Drosophila melanogaster Hsc70-5, Heat shock 70 kDa protein cognate 5 [P29845]

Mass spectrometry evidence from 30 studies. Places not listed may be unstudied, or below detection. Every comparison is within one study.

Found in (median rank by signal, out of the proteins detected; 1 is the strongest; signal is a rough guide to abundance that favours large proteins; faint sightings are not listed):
  testis | rank 16 of 5700 (1 study)
  S2R+ cells | rank 52 of 4200 (1 study)
  flight muscle | rank 43 of 2200 (1 study)
  S2 cells | rank 54 of 1400 (1 study)
  S2 cells (Drosophila melanogaster with Cricket paralysis virus) | rank 62 of 750 (2 studies, 48 to 77)
  embryo | rank 110 of 1600 (1 study)
  larva | rank 230 of 5100 (2 studies, 220 to 240)
  head | rank 250 of 4600 (4 studies, 27 to 390)
  prepupa | rank 360 of 6900 (1 study)
  whole body | rank 230 of 2500 (4 studies, 53 to 370)
  trachea | rank 130 of 700 (1 study)
  midgut | rank 200 of 1400 (3 studies, 170 to 300)
  male accessory gland | rank 420 of 1500 (1 study)
  female reproductive tract | rank 480 of 1700 (1 study)
  preblastoderm embryo extract | rank 1000 of 2500 (1 study)

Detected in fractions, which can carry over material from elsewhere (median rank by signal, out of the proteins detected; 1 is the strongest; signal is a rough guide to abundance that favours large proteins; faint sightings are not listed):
  L2-4 cells, membranes | rank 83 of 3900 (1 study)
  L2-4 cells, chromatin | rank 94 of 3400 (1 study)
  S2 cells, lipid droplets | rank 110 of 4100 (1 study)
  L2-4 cells, soluble nuclear extract | rank 110 of 3800 (1 study)
  ovarian somatic cells, chromatin | rank 58 of 690 (1 study)
  brain, mitochondria | rank 110 of 2000 (1 study)
  L2-4 cells, final pellet | rank 180 of 3300 (1 study)
  Kc167 cells, nucleus | rank 200 of 3600 (1 study)
  L2-4 cells, cytoplasm | rank 210 of 3300 (1 study)

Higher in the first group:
  P. entomophila infection (6 h) vs uninfected, in dissected guts of adult male Drosophila melanogaster: 2-fold (n=5)
  P. entomophila infection (16 h) vs uninfected, in dissected guts of adult male Drosophila melanogaster: 2.2-fold (n=5)
  P. entomophila infection (16 h) vs uninfected, in dissected guts of adult female Drosophila melanogaster: 2.8-fold (n=5)

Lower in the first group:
  salm knockdown vs wild type, in indirect flight muscles of adult Drosophila melanogaster: 1.6-fold (n=2)

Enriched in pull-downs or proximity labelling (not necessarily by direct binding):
  Golgi Mgat2-TurboID vs cytosolic V5-TurboID labeling, in NeutrAvidin pull-downs of biotinylated proteins from fat body of Drosophila melanogaster larvae 6 h after wing imaginal disc ablation: 2.1-fold (n=3)
  anti-dCoREST pull-down vs IgG control, in anti-dCoREST pull-downs from nuclear extracts of Drosophila melanogaster S2 cells: 7.5-fold (n=4)
  dSTING-MiniTurbo pull-down vs EGFP control, in streptavidin pull-downs of biotinylated proteins from Drosophila S2 cells: 2.3-fold (n=6)

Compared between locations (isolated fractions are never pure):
  jump muscle vs flight muscle, in Drosophila melanogaster: 4.9-fold lower (n=2)